PF3D7_1328300 (Uncharacterized protein) in Plasmodium falciparum [Q8IE43]

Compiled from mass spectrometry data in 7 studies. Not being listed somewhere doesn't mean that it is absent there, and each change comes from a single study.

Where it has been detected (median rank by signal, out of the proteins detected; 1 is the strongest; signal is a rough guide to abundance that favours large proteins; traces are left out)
gametocytes — #220 of 4300 (1 study)
cultured cells (Plasmodium falciparum with Homo sapiens) — #660 of 2500 (1 study)
stage V gametocytes — #680 of 2300 (1 study)
cultured cells — #880 of 3800 (2 studies, 620 to 1200)
asexual blood stage (Plasmodium falciparum with Homo sapiens) — #1300 of 5900 (1 study)

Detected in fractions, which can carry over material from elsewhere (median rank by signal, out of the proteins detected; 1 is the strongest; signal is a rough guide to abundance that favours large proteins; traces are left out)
gametocytes, 45-60% sucrose fraction — #200 of 1700 (1 study)
gametocytes, 35-45% sucrose fraction — #240 of 1700 (1 study)
gametocytes, 25-35% sucrose fraction — #350 of 1600 (1 study)

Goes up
GD1 knockout vs wild type, day 5 [Plasmodium falciparum gametocytes in cultured human red blood cells]: 1.5x (n=5)

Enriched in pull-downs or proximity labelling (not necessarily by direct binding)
rapalog-induced miniTurbo recruitment to PfVAP vs no rapalog [streptavidin pull-downs from Plasmodium falciparum 3D7 blood-stage parasites expressing 2xFKBP-PfVAP and FRB-miniTurbo]: 5.6x (n=3)